## Protein changes in human MM.1S myeloma cells after 24 hours of palbociclib (rows 1–185 of 370)

MM.1S multiple myeloma cells were treated with 1 µM palbociclib or solvent for 24 hours. Palbociclib inhibits the kinases CDK4 and CDK6, which phosphorylate the retinoblastoma protein to release E2F transcription factors and allow entry into S phase; blocking them arrests cells in G1.

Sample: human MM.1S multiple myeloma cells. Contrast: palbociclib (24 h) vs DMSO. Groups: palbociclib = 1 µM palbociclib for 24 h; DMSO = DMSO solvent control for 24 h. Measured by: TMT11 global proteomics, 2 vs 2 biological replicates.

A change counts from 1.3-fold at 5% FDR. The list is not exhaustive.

Of 8031 proteins tested, 50 were higher and 320 lower in “palbociclib” than in “DMSO”.

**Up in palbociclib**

| Symbol | Name | Fold | Replicates agreeing | q |
| --- | --- | --- | --- | --- |
| GOT2 | Aspartate aminotransferase, mitochondrial | 2.8× | 2/2 | 0.0006 |
| NIPSNAP3A | Protein NipSnap homolog 3A | 2.3× | 2/2 | 0.01 |
| BBC3 | Bcl-2-binding component 3, isoforms 1/2 | 1.9× | 2/2 | 0.007 |
| PTRHD1 | Putative peptidyl-tRNA hydrolase PTRHD1 | 1.9× | 2/2 | 0.003 |
| CLK1 | Dual specificity protein kinase CLK1 | 1.8× | 2/2 | 0.003 |
| HBP1 | HMG box-containing protein 1 | 1.8× | 2/2 | 0.004 |
| MXD4 | Max dimerization protein 4 | 1.8× | 2/2 | 0.02 |
| TP53INP1 | Tumor protein p53-inducible nuclear protein 1 | 1.8× | 2/2 | 0.007 |
| DERL3 | Derlin-3 | 1.7× | 2/2 | 0.02 |
| FYTTD1 | UAP56-interacting factor | 1.7× | 2/2 | 0.001 |
| DUSP5 | Dual specificity protein phosphatase 5 | 1.6× | 2/2 | 0.003 |
| CLK4 | Dual specificity protein kinase CLK4 | 1.6× | 2/2 | 0.02 |
| DPH3 | Diphthamide biosynthesis protein 3 | 1.5× | 2/2 | 0.03 |
| KDM7A | Lysine-specific demethylase 7A | 1.5× | 2/2 | 0.02 |
| ERVK3-1 | Endogenous retrovirus group K3 member 1 | 1.5× | 2/2 | 0.02 |
| AIM2 | Interferon-inducible protein AIM2 | 1.5× | 2/2 | 0.02 |
| ACTB | Actin beta | 1.5× | 2/2 | 0.05 |
| UBA52 | Ubiquitin-ribosomal protein eL40 fusion protein | 1.5× | 2/2 | 0.05 |
| SERPINI1 | Neuroserpin | 1.4× | 2/2 | 0.01 |
| N4BP2L1 | NEDD4-binding protein 2-like 1 | 1.4× | 2/2 | 0.04 |
| CDKN1B | Cyclin-dependent kinase inhibitor 1B | 1.4× | 2/2 | 0.005 |
| CDK6 | Cyclin-dependent kinase 6 | 1.4× | 2/2 | 0.004 |
| PHYH | Phytanoyl-CoA dioxygenase, peroxisomal | 1.4× | 2/2 | 0.02 |
| CREBRF | CREB3 regulatory factor | 1.4× | 2/2 | 0.05 |
| TTC8 | Tetratricopeptide repeat protein 8 | 1.4× | 2/2 | 0.04 |
| SIDT2 | SID1 transmembrane family member 2 | 1.4× | 2/2 | 0.03 |
| H1-10 | Histone H1.10 | 1.4× | 2/2 | 0.03 |
| ZER1 | Protein zer-1 homolog | 1.4× | 2/2 | 0.01 |
| CALCOCO1 | Calcium-binding and coiled-coil domain-containing protein 1 | 1.4× | 2/2 | 0.005 |
| C11orf96 | Uncharacterized protein C11orf96 | 1.4× | 2/2 | 0.02 |
| PDCD4 | Programmed cell death protein 4 | 1.4× | 2/2 | 0.005 |
| P2RX1 | P2X purinoceptor 1 | 1.4× | 2/2 | 0.02 |
| RGL1 | Ral guanine nucleotide dissociation stimulator-like 1 | 1.4× | 2/2 | 0.03 |
| TDG | G/T mismatch-specific thymine DNA glycosylase | 1.3× | 2/2 | 0.02 |
| ZBP1 | Z-DNA-binding protein 1 | 1.3× | 2/2 | 0.007 |
| IRF9 | Interferon regulatory factor 9 | 1.3× | 2/2 | 0.02 |
| CXXC4 | CXXC-type zinc finger protein 4 | 1.3× | 2/2 | 0.01 |
| AMPD1 | AMP deaminase 1 | 1.3× | 2/2 | 0.01 |
| PPM1K | Protein phosphatase Mn(2+)-dependent 1K | 1.3× | 2/2 | 0.05 |
| CFLAR | CASP8 and FADD-like apoptosis regulator | 1.3× | 2/2 | 0.03 |
| MECP2 | Methyl-CpG-binding protein 2 | 1.3× | 2/2 | 0.02 |
| BARX2 | Homeobox protein BarH-like 2 | 1.3× | 2/2 | 0.02 |
| POLD4 | DNA polymerase delta subunit 4 | 1.3× | 2/2 | 0.04 |
| SGSH | N-sulphoglucosamine sulphohydrolase | 1.3× | 2/2 | 0.05 |
| RUBCN | Run domain Beclin-1-interacting and cysteine-rich domain-containing protein | 1.3× | 2/2 | 0.02 |
| CCDC28A | Coiled-coil domain-containing protein 28A | 1.3× | 2/2 | 0.05 |
| FBXL8 | F-box/LRR-repeat protein 8 | 1.3× | 2/2 | 0.02 |
| SLFN5 | Schlafen family member 5 | 1.3× | 2/2 | 0.01 |
| MINDY1 | Ubiquitin carboxyl-terminal hydrolase MINDY-1 | 1.3× | 2/2 | 0.03 |
| GNG2 | Guanine nucleotide-binding protein G(I)/G(S)/G(O) subunit gamma-2 | 1.3× | 2/2 | 0.04 |

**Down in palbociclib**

| Gene | Protein name | Fold | Replicates agreeing | q |
| --- | --- | --- | --- | --- |
| RRM2 | Ribonucleoside-diphosphate reductase subunit M2 | 6.6× | 2/2 | 0.001 |
| DTL | Denticleless protein homolog | 5× | 2/2 | 0.001 |
| WEE1 | Wee1-like protein kinase | 4.4× | 2/2 | 0.005 |
| PCLAF | PCNA-associated factor | 4.4× | 2/2 | 0.0006 |
| UBE2C | Ubiquitin-conjugating enzyme E2 C | 3.7× | 2/2 | 0.0005 |
| CLSPN | Claspin | 3.5× | 2/2 | 0.006 |
| PTTG1 | Securin | 3.5× | 2/2 | 0.0009 |
| TIPIN | TIMELESS-interacting protein | 3.4× | 2/2 | 0.0005 |
| UHRF1 | E3 ubiquitin-protein ligase UHRF1 | 3.4× | 2/2 | 0.002 |
| TK1 | Thymidine kinase, cytosolic | 3.3× | 2/2 | 0.0005 |
| DONSON | Protein downstream neighbor of Son | 3.3× | 2/2 | 0.003 |
| ORC6 | Origin recognition complex subunit 6 | 3.3× | 2/2 | 0.002 |
| KIF11 | Kinesin-like protein KIF11 | 3.2× | 2/2 | 0.0005 |
| RRM1 | Ribonucleoside-diphosphate reductase large subunit | 3.1× | 2/2 | 0.0008 |
| E2F8 | Transcription factor E2F8 | 3.1× | 2/2 | 0.01 |
| CDC20 | Cell division cycle protein 20 homolog | 3.1× | 2/2 | 0.001 |
| PKMYT1 | Membrane-associated tyrosine- and threonine-specific cdc2-inhibitory kinase | 3× | 2/2 | 0.03 |
| HELLS | Lymphoid-specific helicase | 3× | 2/2 | 0.0007 |
| SGO2 | Shugoshin 2 | 2.9× | 2/2 | 0.03 |
| ANLN | Anillin | 2.9× | 2/2 | 0.0008 |
| CCNA2 | Cyclin-A2 | 2.9× | 2/2 | 0.009 |
| TACC3 | Transforming acidic coiled-coil-containing protein 3 | 2.8× | 2/2 | 0.002 |
| TYMS | Thymidylate synthase | 2.8× | 2/2 | 0.002 |
| MIS18A | Protein Mis18-alpha | 2.8× | 2/2 | 0.0005 |
| ZWINT | Outer kinetochore KNL1 complex subunit ZWINT | 2.8× | 2/2 | 0.001 |
| UBE2T | Ubiquitin-conjugating enzyme E2 T | 2.8× | 2/2 | 0.0005 |
| FAM111B | Serine protease FAM111B | 2.8× | 2/2 | 0.0006 |
| CENPF | Centromere protein F | 2.7× | 2/2 | 0.0006 |
| CDCA5 | Sororin | 2.7× | 2/2 | 0.0008 |
| CCNB1 | G2/mitotic-specific cyclin-B1 | 2.7× | 2/2 | 0.001 |
| CCNB2 | G2/mitotic-specific cyclin-B2 | 2.7× | 2/2 | 0.007 |
| TPX2 | Targeting protein for Xklp2 | 2.7× | 2/2 | 0.0005 |
| AURKA | Aurora kinase A | 2.7× | 2/2 | 0.0005 |
| ESCO2 | N-acetyltransferase ESCO2 | 2.7× | 2/2 | 0.001 |
| HMMR | Hyaluronan mediated motility receptor | 2.7× | 2/2 | 0.001 |
| CHEK1 | Serine/threonine-protein kinase Chk1 | 2.6× | 2/2 | 0.0005 |
| SHCBP1 | SHC SH2 domain-binding protein 1 | 2.6× | 2/2 | 0.001 |
| KIFC1 | Kinesin-like protein KIFC1 | 2.6× | 2/2 | 0.0005 |
| E2F2 | Transcription factor E2F2 | 2.5× | 2/2 | 0.005 |
| SLBP | Histone RNA hairpin-binding protein | 2.5× | 2/2 | 0.0005 |
| RAD51AP1 | RAD51-associated protein 1 | 2.5× | 2/2 | 0.0008 |
| AURKB | Aurora kinase B | 2.5× | 2/2 | 0.001 |
| USP37 | Ubiquitin carboxyl-terminal hydrolase 37 | 2.5× | 2/2 | 0.001 |
| ZNF367 | Zinc finger protein 367 | 2.5× | 2/2 | 0.03 |
| EXO1 | Exonuclease 1 | 2.5× | 2/2 | 0.0008 |
| CKAP2 | Cytoskeleton-associated protein 2 | 2.5× | 2/2 | 0.0008 |
| ATAD2 | ATPase family AAA domain-containing protein 2 | 2.5× | 2/2 | 0.0005 |
| E2F7 | Transcription factor E2F7 | 2.5× | 2/2 | 0.03 |
| PRC1 | Protein regulator of cytokinesis 1 | 2.4× | 2/2 | 0.006 |
| KIF2C | Kinesin-like protein KIF2C | 2.4× | 2/2 | 0.0005 |
| BUB1B | Mitotic checkpoint serine/threonine-protein kinase BUB1 beta | 2.4× | 2/2 | 0.0005 |
| ARHGAP11A | Rho GTPase-activating protein 11A | 2.4× | 2/2 | 0.002 |
| WDR76 | WD repeat-containing protein 76 | 2.3× | 2/2 | 0.0006 |
| MELK | Maternal embryonic leucine zipper kinase | 2.3× | 2/2 | 0.002 |
| CCND3 | G1/S-specific cyclin-D3 | 2.3× | 2/2 | 0.01 |
| RACGAP1 | Rac GTPase-activating protein 1 | 2.3× | 2/2 | 0.001 |
| ECT2 | Protein ECT2 | 2.3× | 2/2 | 0.0006 |
| GTSE1 | G2 and S phase-expressed protein 1 | 2.3× | 2/2 | 0.0005 |
| PLK1 | Serine/threonine-protein kinase PLK1 | 2.3× | 2/2 | 0.0005 |
| CDCA7L | Cell division cycle-associated 7-like protein | 2.3× | 2/2 | 0.0009 |
| BUB1 | Mitotic checkpoint serine/threonine-protein kinase BUB1 | 2.2× | 2/2 | 0.003 |
| CKAP2L | Cytoskeleton-associated protein 2-like | 2.2× | 2/2 | 0.003 |
| CDCA3 | Cell division cycle-associated protein 3 | 2.2× | 2/2 | 0.002 |
| CKS1B | Cyclin-dependent kinases regulatory subunit 1 | 2.2× | 2/2 | 0.001 |
| DLGAP5 | Disks large-associated protein 5 | 2.2× | 2/2 | 0.0005 |
| HLA-DRA | HLA class II histocompatibility antigen, DR alpha chain | 2.1× | 2/2 | 0.007 |
| ARHGAP19 | Rho GTPase-activating protein 19 | 2.1× | 2/2 | 0.01 |
| KNL1 | Outer kinetochore KNL1 complex subunit KNL1 | 2.1× | 2/2 | 0.0007 |
| KIF20B | Kinesin-like protein KIF20B | 2.1× | 2/2 | 0.001 |
| TOP2A | DNA topoisomerase 2-alpha | 2.1× | 2/2 | 0.0005 |
| CASP2 | Caspase-2 | 2.1× | 2/2 | 0.0005 |
| KIF23 | Kinesin-like protein KIF23 | 2.1× | 2/2 | 0.0008 |
| PIMREG | Protein PIMREG | 2.1× | 2/2 | 0.006 |
| BARD1 | BRCA1-associated RING domain protein 1 | 2.1× | 2/2 | 0.01 |
| NUSAP1 | Nucleolar and spindle-associated protein 1 | 2.1× | 2/2 | 0.0006 |
| SKA2 | Spindle and kinetochore-associated protein 2 | 2.1× | 2/2 | 0.0008 |
| SKA1 | SKA complex subunit 1 | 2.1× | 2/2 | 0.009 |
| USP1 | Ubiquitin carboxyl-terminal hydrolase 1 | 2.1× | 2/2 | 0.0009 |
| KIF20A | Kinesin-like protein KIF20A | 2.1× | 2/2 | 0.0007 |
| HJURP | Holliday junction recognition protein | 2.1× | 2/2 | 0.02 |
| SCD5 | Stearoyl-CoA desaturase 5 | 2× | 2/2 | 0.02 |
| CENPE | Centromere-associated protein E | 2× | 2/2 | 0.001 |
| KIF18A | Kinesin-like protein KIF18A | 2× | 2/2 | 0.003 |
| BRCA1 | Breast cancer type 1 susceptibility protein | 2× | 2/2 | 0.001 |
| KIF22 | Kinesin-like protein KIF22 | 2× | 2/2 | 0.001 |
| C4orf46 | Renal cancer differentiation gene 1 protein | 2× | 2/2 | 0.005 |
| RBL1 | Retinoblastoma-like protein 1 | 2× | 2/2 | 0.004 |
| BIRC5 | Baculoviral IAP repeat-containing protein 5 | 2× | 2/2 | 0.002 |
| DNA2 | DNA replication ATP-dependent helicase/nuclease DNA2 | 2× | 2/2 | 0.003 |
| TTK | Dual specificity protein kinase TTK | 2× | 2/2 | 0.0008 |
| UNG | Uracil-DNA glycosylase | 2× | 2/2 | 0.004 |
| DYNC2I2 | Cytoplasmic dynein 2 intermediate chain 2 | 2× | 2/2 | 0.01 |
| MYBL2 | Myb-related protein B | 2× | 2/2 | 0.001 |
| RAD51 | DNA repair protein RAD51 homolog 1 | 1.9× | 2/2 | 0.05 |
| LRR1 | Leucine-rich repeat protein 1 | 1.9× | 2/2 | 0.004 |
| FIRRM | FIGNL1-interacting regulator of recombination and mitosis | 1.9× | 2/2 | 0.003 |
| CENPM | Centromere protein M | 1.9× | 2/2 | 0.03 |
| SMTN | Smoothelin | 1.9× | 2/2 | 0.001 |
| KIF18B | Kinesin-like protein KIF18B | 1.9× | 2/2 | 0.006 |
| CTNNAL1 | Alpha-catulin | 1.9× | 2/2 | 0.001 |
| BRIP1 | Fanconi anemia group J protein | 1.9× | 2/2 | 0.0007 |
| CCHCR1 | Coiled-coil alpha-helical rod protein 1 | 1.9× | 2/2 | 0.05 |
| ASPM | Abnormal spindle-like microcephaly-associated protein | 1.9× | 2/2 | 0.001 |
| KPNA2 | Importin subunit alpha-1 | 1.9× | 2/2 | 0.0007 |
| SGO1 | Shugoshin 1 | 1.9× | 2/2 | 0.002 |
| SPAG5 | Sperm-associated antigen 5 | 1.9× | 2/2 | 0.0007 |
| NUF2 | Kinetochore protein Nuf2 | 1.9× | 2/2 | 0.0007 |
| ESPL1 | Separin | 1.9× | 2/2 | 0.007 |
| TIMELESS | Protein timeless homolog | 1.9× | 2/2 | 0.0008 |
| CHAF1B | Chromatin assembly factor 1 subunit B | 1.9× | 2/2 | 0.001 |
| DUT | Deoxyuridine 5'-triphosphate nucleotidohydrolase, mitochondrial | 1.8× | 2/2 | 0.0008 |
| SKP2 | S-phase kinase-associated protein 2 | 1.8× | 2/2 | 0.02 |
| SLC5A3 | Sodium/myo-inositol cotransporter | 1.8× | 2/2 | 0.04 |
| CDC7 | Cell division cycle 7-related protein kinase | 1.8× | 2/2 | 0.01 |
| CENPH | Centromere protein H | 1.8× | 2/2 | 0.0008 |
| FAM110A | Protein FAM110A | 1.8× | 2/2 | 0.03 |
| SPDL1 | Protein Spindly | 1.8× | 2/2 | 0.007 |
| OBI1 | ORC ubiquitin ligase 1 | 1.8× | 2/2 | 0.002 |
| HSF2 | Heat shock factor protein 2 | 1.8× | 2/2 | 0.005 |
| CDC45 | Cell division control protein 45 homolog | 1.8× | 2/2 | 0.0008 |
| CUEDC2 | CUE domain-containing protein 2 | 1.8× | 2/2 | 0.008 |
| NDC80 | Kinetochore protein NDC80 homolog | 1.8× | 2/2 | 0.002 |
| APEH | Acylamino-acid-releasing enzyme | 1.8× | 2/2 | 0.05 |
| RBBP8 | DNA endonuclease RBBP8 | 1.8× | 2/2 | 0.002 |
| DTD1 | D-aminoacyl-tRNA deacylase 1 | 1.8× | 2/2 | 0.004 |
| CHAF1A | Chromatin assembly factor 1 subunit A | 1.8× | 2/2 | 0.0009 |
| DBF4 | Protein DBF4 homolog A | 1.8× | 2/2 | 0.02 |
| CASP8AP2 | CASP8-associated protein 2 | 1.7× | 2/2 | 0.005 |
| MASTL | Serine/threonine-protein kinase greatwall | 1.7× | 2/2 | 0.0009 |
| HLA-DRB1 | HLA class II histocompatibility antigen, DRB1 beta chain | 1.7× | 2/2 | 0.03 |
| TCF19 | Transcription factor 19 | 1.7× | 2/2 | 0.03 |
| MIS18BP1 | Mis18-binding protein 1 | 1.7× | 2/2 | 0.001 |
| SIVA1 | Apoptosis regulatory protein Siva | 1.7× | 2/2 | 0.004 |
| INCENP | Inner centromere protein | 1.7× | 2/2 | 0.01 |
| NCAPD3 | Condensin-2 complex subunit D3 | 1.7× | 2/2 | 0.001 |

The decreases are dominated by E2F-driven proteins of DNA replication, nucleotide synthesis and mitosis (RRM1, RRM2, TYMS, TK1, CCNA2, CDC20, KIF11), as expected for a G1 arrest. The CDK inhibitor p27 (CDKN1B) and CDK6 itself rise modestly, and p53-responsive proteins such as PUMA (BBC3) and TP53INP1 are also higher.